Acp5 – Tartrate-resistant acid phosphatase type 5 in Mus musculus [Q05117]

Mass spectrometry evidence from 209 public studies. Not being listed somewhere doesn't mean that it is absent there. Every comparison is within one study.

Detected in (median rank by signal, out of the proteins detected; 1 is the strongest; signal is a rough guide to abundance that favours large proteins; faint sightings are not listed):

  osteoclasts; rank 28 of 3400 (1 study)
  bone marrow; rank 450 of 6200 (3 studies, 290 to 1300)
  humerus; rank 97 of 240 (1 study)
  calvaria; rank 450 of 4600 (1 study)
  splenic red pulp macrophages; rank 540 of 6400 (1 study)
  femur; rank 440 of 3700 (2 studies, 59 to 830)
  gonadal adipose tissue; rank 610 of 6400 (1 study)
  pelvis; rank 670 of 6100 (1 study)
  blood myeloid cells; rank 700 of 6000 (1 study)
  forearm bone; rank 760 of 6400 (1 study)
  liver-recruited macrophages; rank 720 of 4600 (1 study)
  adipose tissue; rank 1000 of 6500 (1 study)
  subcutaneous white adipose tissue; rank 1100 of 6100 (3 studies, 610 to 1300)
  periodontal ligament; rank 320 of 500 (1 study)
  spleen; rank 1200 of 6600 (11 studies, middle half 650 to 1600)
  bone marrow-derived dendritic cells; rank 800 of 2600 (1 study)
  alveolar macrophages; rank 1000 of 4000 (1 study)
  epididymal white adipose tissue; rank 1200 of 5300 (4 studies, 920 to 2000)
  intestinal epithelial cells; rank 1400 of 7300 (1 study)
  gonadal white adipocytes; rank 1500 of 7600 (1 study)
  subcutaneous adipose tissue; rank 1700 of 8700 (1 study)
  lineage-negative bone marrow cells; rank 1200 of 4000 (1 study)
  bone marrow-derived dendritic cells (Mus musculus with Murine coronavirus); rank 930 of 2600 (1 study)
  aortic arch; rank 760 of 1700 (1 study)
  tendon; rank 1200 of 3600 (1 study)
  urine; rank 930 of 2000 (1 study)
  forepaw; rank 1200 of 3500 (1 study)
  BV-2 cells; rank 1900 of 8100 (1 study)
  liver; rank 1600 of 5100 (75 studies, middle half 1200 to 2200)
  cochlea; rank 820 of 1300 (1 study)
  brown adipose tissue; rank 1600 of 4700 (7 studies, 1300 to 2600)
  CD8+ T cells; rank 2000 of 6600 (7 studies, 750 to 5400)
  liver endothelial cells; rank 1600 of 4100 (1 study)
  large intestine; rank 2200 of 7300 (1 study)
  spinal cord macrophages; rank 2400 of 8400 (1 study)
  glomerulus; rank 2400 of 7400 (2 studies, 2000 to 2800)
  intestinal crypts; rank 1800 of 4100 (1 study)
  neuroblastoma tumor; rank 2600 of 8200 (2 studies, 1900 to 3300)
  visceral adipose tissue; rank 2300 of 6400 (2 studies, 1800 to 2700)
  thymus; rank 2600 of 7900 (2 studies, 2500 to 2700)
  reticulocytes; rank 1500 of 2500 (1 study)
  bone marrow neutrophils; rank 1800 of 3400 (1 study)
  colon; rank 2500 of 6100 (6 studies, 2200 to 4700)
  intestine; rank 2800 of 7600 (3 studies, 1700 to 3500)
  colon epithelium (Mus musculus with Citrobacter rodentium); rank 2700 of 6300 (1 study)
  saliva; rank 1800 of 2700 (1 study)
  small intestine; rank 2600 of 6000 (2 studies)
  jejunum; rank 3000 of 7600 (2 studies, 1800 to 4200)
  aorta; rank 2300 of 4200 (2 studies, 1600 to 3000)
  CD4+ T cells; rank 3100 of 6600 (6 studies, 1700 to 5000)
  colon epithelial cells; rank 3000 of 5800 (4 studies, 1800 to 4700)
  bone marrow-derived macrophages; rank 3100 of 6100 (5 studies, 350 to 3600)
  colon (Mus musculus with Citrobacter rodentium); rank 2800 of 4700 (1 study)
  hepatocytes; rank 3500 of 7100 (2 studies, 1800 to 5200)
  naive CD8+ T cells; rank 2700 of 4300 (1 study)
  intestinal organoids; rank 3000 of 5300 (2 studies, 3000 to 3100)
  bone marrow monocytes; rank 2700 of 4100 (1 study)
  liver sinusoidal endothelial cells; rank 3400 of 6500 (1 study)
  stomach; rank 3700 of 7700 (3 studies, 2500 to 4900)
  small intestine epithelium; rank 3000 of 4900 (1 study)
  fibroblasts; rank 4000 of 7900 (1 study)
  γδT17 cells; rank 3500 of 6100 (1 study)
  pancreatic cancer organoids; rank 3200 of 5100 (1 study)
  heart; rank 3400 of 5500 (2 studies, 3100 to 3600)
  LM3 cells; rank 3500 of 5800 (1 study)
  lung; rank 4000 of 7400 (6 studies, 2700 to 5900)
  cytotoxic T cells; rank 3900 of 6700 (4 studies, 1300 to 4200)
  distal colon; rank 3700 of 6000 (1 study)
  lung tumor; rank 3500 of 5500 (1 study)
  cultured microglia; rank 4000 of 7000 (1 study)
  kidney; rank 4200 of 6800 (7 studies, 3100 to 4600)
  hepatoma cells; rank 4800 of 8600 (1 study)
  kidney glomerulus; rank 5000 of 8800 (1 study)
  T cells; rank 4700 of 7400 (1 study)
  hippocampus; rank 4600 of 6800 (1 study)
  glomeruli; rank 5800 of 9700 (1 study)

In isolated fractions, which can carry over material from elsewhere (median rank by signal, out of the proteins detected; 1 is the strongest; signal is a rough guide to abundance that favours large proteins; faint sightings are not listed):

  dental epithelium, nucleus; rank 180 of 2000 (1 study)
  bone marrow neutrophils, neutrophil extracellular traps; rank 420 of 4600 (1 study)
  liver, nuclear extract; rank 610 of 6500 (1 study)
  blood plasma, extracellular vesicles; rank 420 of 1500 (1 study)
  liver, mitochondria; rank 470 of 1600 (3 studies, 330 to 590)
  bone marrow neutrophils, neutrophil extracellular traps (Mus musculus with SFTS virus); rank 820 of 4200 (1 study)
  liver, pericentric heterochromatin; rank 640 of 2100 (1 study)
  liver, cytoplasm; rank 1400 of 6600 (1 study)
  brown adipose tissue, mitochondria; rank 1200 of 4300 (1 study)
  kidney, nuclear extract; rank 1800 of 7200 (1 study)
  gonadal white adipocytes, culture medium; rank 2000 of 6900 (1 study)

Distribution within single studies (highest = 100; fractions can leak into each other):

  spleen 100, thymus 29, lung 18
  BV-2 cells 100, cultured microglia 17
  subcutaneous white adipose tissue 100, gonadal adipose tissue 95, bone marrow 91, spleen 88, down to lung 8
  fractions of 4T1 cells: motile vesicles 100, blebbisomes 21, 2800 g pellet 7, large extracellular vesicles 3, down to small extracellular vesicles 3

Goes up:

  adenine-induced chronic kidney disease vs control diet, both vehicle-treated, in tibial bone marrow of adult male C57BL/6JCrl mice: 1.6x (n=5)
  Compound 27 Elovl1 inhibitor (7 days) vs vehicle, in membrane fraction of bone marrow cells from INR leukemic mice co-cultured with bone marrow endothelial cells: 4.1x (n=3)
  LPS (24 h) vs untreated, wild type, in bone marrow-derived macrophages from mice: 5.5x (n=3)
  LPS plus dexamethasone vs LPS alone (24 h), in bone marrow-derived macrophages differentiated in vitro with M-CSF from C57BL/6J mice: 3.2x (n=4)
  neonatal vs normal-hearing adult, in cochleae of male BALB/c mice vs cochleae of adult male BALB/c mice: 3.4x (n=3)
  DSS colitis day 38 vs healthy, in decellularized extracellular matrix of colon from mice: 5x (n=5)
  DSS colitis day 80 vs healthy, in decellularized extracellular matrix of colon from mice: 4.8x (n=5)
  adenine-induced chronic kidney disease vs control diet, both vehicle-treated, in tibial cortical bone of adult male C57BL/6JCrl mice with bone marrow removed: 2x (n=5)
  8 weeks high-fat diet vs 8 weeks regular chow, in epididymal visceral white adipose tissue of mice: 2.8x (n=5)
  treated vs untreated, in ileum of mice: 1.6x (n=8)
  differentiated enterocyte-like state (Wnt inhibition with IWP-2) vs crypt-like state (Wnt stimulation with CHIR99021), in mini-gut organoids grown from mouse Lgr5+ intestinal stem cells in Matrigel: 4.1x (n=3)
  differentiated (Wnt inhibition, IWP-2) vs crypt-like (Wnt stimulation, CHIR99021), in mini-gut organoids grown in Matrigel from mouse Lgr5+ intestinal stem cells: 4x (n=3)
  NPLC0393 vs no NPLC0393, both with CCl4, in liver of male C57BL/6 mice: 1.7x (n=3)
  p62 T352A knock-in vs p62 wild type, both with hepatocyte Atg7 knockout, in cytoplasmic fraction of livers from 3-month-old C57BL/6 mice: 1.9x
  long-acting glucagon analogue vs vehicle, chow diet, in liver of mice: 1.6x (n=4)
  bleomycin (21 days) vs PBS, in wild type, in lung of adult C57BL/6J mice: 1.4x (n=3)
  Neisseria OMVs (50 µg/mL, 24 h) vs PBS, in mouse macrophages in culture: 5x (n=3)
  postnatal day 5 vs day 2, in oocytes isolated from mouse ovaries: 5x (n=6)
  treated vs untreated, in proximal colon of mice: 1.7x (n=8)
  Pkp2 conditional knockout vs control, in right ventricle of mice: 1.4x (n=5)
  imiquimod with vehicle gel vs vehicle gel only, in back skin of adult mice: 2.3x (n=6)
  human aromatase overexpression (AROM+) vs wild type, in testis of 11-month-old male mice: quantified only in AROM+ (n=3)

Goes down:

  activated vs naive, in primary B cells from mouse lymph nodes: quantified only in Naive (n=3)
  anti-CD40 + IL-4 (40 h) vs naive, in B cells purified from lymph nodes of adult C57BL/6 mice: 4.3x (n=3)
  anti-IgM (40 h) vs naive, in B cells purified from lymph nodes of adult C57BL/6 mice: 2x (n=3)
  anti-IgM + anti-CD40 (40 h) vs naive, in B cells purified from lymph nodes of adult C57BL/6 mice: quantified only in naive (n=3)
  anti-IgM + anti-CD40 + IL-4 (40 h) vs naive, in B cells purified from lymph nodes of adult C57BL/6 mice: 2.4x (n=3)
  anti-IgM + IL-4 (40 h) vs naive, in B cells purified from lymph nodes of adult C57BL/6 mice: 3.1x (n=3)
  mTOR inhibitor (5 days) vs normal E4.5, in single pre-implantation mouse embryos: 1.8x (n=4)
  GATA-2 -77 enhancer mutant vs wild type, in FACS-sorted blood progenitor cells from mice: 2.5x (n=3)
  Mtch2 siRNA knockdown vs control siRNA, in mitochondria isolated from immortalized mouse brown adipocytes differentiated in culture: 2.2x (n=4)
  high-fat diet vs normal chow diet, in interscapular brown adipose tissue of mice: 1.6x (n=4)
  CD3/CD28 activation for 24 h vs non-stimulated, empty vector, in primary CD4+ T cells from mice transduced with an empty vector: 2.4x (n=4)
  CD3/CD28 activation for 48 h vs non-stimulated, empty vector, in primary CD4+ T cells from mice transduced with an empty vector: 3.4x (n=4)
  CD3/CD28 stimulation for 48 h vs not stimulated, Foxk1 knockout, in CD8+ T cells from wild-type mice: 6.2x (n=4)
  Citrobacter rodentium infection (14 days) vs uninfected, in epithelial Dhps-deleted mice, in isolated colonic epithelial cells of mice: 2x (n=3)
  TCR restimulation (4 h) vs unstimulated, in cytotoxic CD8+ T cells (CTL) generated in culture from P14 TCR-transgenic mouse lymphocytes: 5.2x (n=3)
  anti-CD3 restimulation (4.5 h) vs IL-2 maintained unstimulated, both untreated, in mouse cytotoxic T lymphocytes (CD8+ effector T cells) expanded in culture: 1.6x (n=4)
  48 h of epiblast-like cell induction vs untreated, in mouse embryonic stem cells (E14TG2a) differentiated towards epiblast-like cells: quantified only in 0 min (n=4)
  72 h of epiblast-like cell induction vs untreated, in mouse embryonic stem cells (E14TG2a) differentiated towards epiblast-like cells: quantified only in 0 min (n=4)
  medium from Atg7 knockout adipocytes vs medium from wild type adipocytes, both on high-fat diet, in medium conditioned for 24 h by gonadal white adipose tissue adipocytes from high-fat-diet-fed mice: 3.6x (n=4)
  high-fat diet-induced obesity vs chow-fed control, in inguinal white adipose tissue of adult male C57BL/6J mice: 1.6x (n=5)
  CCl4 vs olive oil control, in liver of male C57BL/6 mice: 1.5x (n=3)
  HPRT1 DsiRNA lipid nanoparticles vs no lipid nanoparticles, LDLR knockout, in liver of mice: 1.8x (n=3)
  IMT vs vehicle, both on a chow diet, in liver tissue of adult male C57BL/6N mice on a chow diet: 1.6x (n=3)
  high-fat diet vs chow diet, both vehicle-treated, in liver tissue of adult male C57BL/6N mice on a high-fat diet vs liver tissue of adult male C57BL/6N mice on a chow diet: 2.5x (n=3)
  IMT vs vehicle, both on a chow diet, in ultrapure mitochondria isolated from liver of adult male C57BL/6N mice on a chow diet: 1.6x (n=3)
  high-fat diet vs normal chow diet, in liver of adult male C57BL/6J mice: 2.2x (n=2)
  4 weeks vs 1 week of age, in liver of C57BL/6J mice: 1.8x (n=10)
  hepatocyte Tsc1 knockout vs wild type, in livers of adult female mice after 24 h fasting: 1.3x (n=4)
  hepatocyte Tsc1 knockout with RagA GTP vs wild type, in livers of adult female mice after 24 h fasting: 1.8x (n=4)
  advanced NASH (fibrotic) vs normal, in liver of mice: 1.6x (n=8)
  high-fat diet vs regular chow diet, 6 months, in liver of Ldlr-deficient mice: 2.2x (n=6)
  liver-specific Lonp1 knockout vs wild type, in liver of mice: 2.3x (n=3)
  hepatocyte-specific Atg7 knockout vs control, in cytoplasmic fraction of livers from 3-month-old C57BL/6 mice: 2.8x
  hepatocyte Atg7 knockout with p62 S351A vs control, in cytoplasmic fraction of livers from 3-month-old C57BL/6 mice: 2.6x
  fast food-mimicking diet vs low-fat diet, both at 22 °C for 24 weeks, in liver of adult male mice: 1.9x (n=6)
  high-fat diet vs normal chow diet, in liver of mice: 1.6x (n=8)
  IL-4 vs untreated, in cultured primary mouse mast cells: quantified only in untreated (n=4)
  IgE and IL-4 vs untreated, in cultured primary mouse mast cells: quantified only in untreated (n=4)
  postnatal day 15 vs day 10, in oocytes isolated from mouse ovaries: 2.1x (n=6)
  BB94 vs DMSO, in conditioned medium of cultured pancreatic cancer cells derived from KPCP mouse tumors: 1.8x (n=3)
  siRNA knockdown vs negative control siRNA, in cultured NG2-positive pericytes from mouse skin: 1.6x (n=3)
  24 h 2D culture of primary hepatocytes vs whole liver, in primary hepatocytes isolated from liver of adult male C57BL/6NTac mice and 2D-cultured vs liver of adult male C57BL/6NTac mice: 3.6x (n=8)
  Ypel5 conditional knockout vs wild type, in sorted blood reticulocytes of mice: 1.5x (n=3)
  hypoxia vs normoxia, wild type, in murine T cells: 2.2x (n=4)

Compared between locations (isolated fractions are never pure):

  MoVes vs small EVs, in extracellular vesicles from mouse 4T1 breast cancer cells: 36x higher (n=3)
  MoVes vs large EVs, in extracellular vesicles from mouse 4T1 breast cancer cells: 26x higher (n=3)
  kidney vs liver, ZT4, in Mus musculus nuclear extract: 3.7x lower (n=3)
  kidney vs liver, ZT7, in Mus musculus nuclear extract: 4.8x lower (n=3)
  kidney vs liver, ZT10, in Mus musculus nuclear extract: 4.1x lower (n=3)
  lobule layer 8 vs lobule layer 1, in hepatocytes sorted by CD73 and E-cadherin from mouse liver: 1.7x lower (n=5)
  pericentric heterochromatin vs whole nuclei, liver, in Mus musculus liver: 7.7x higher (n=3)
  lung vs liver, ZT7, in Mus musculus nuclear extract: 12x lower (n=3)
  lung vs liver, ZT10, in Mus musculus nuclear extract: 11x lower (n=3)
  tendon vs central muscle, in soleus muscle of mice, dissected into parts: quantified only in tendon (n=4)
  thymus vs spleen, in Mus musculus: 3.8x lower (n=3)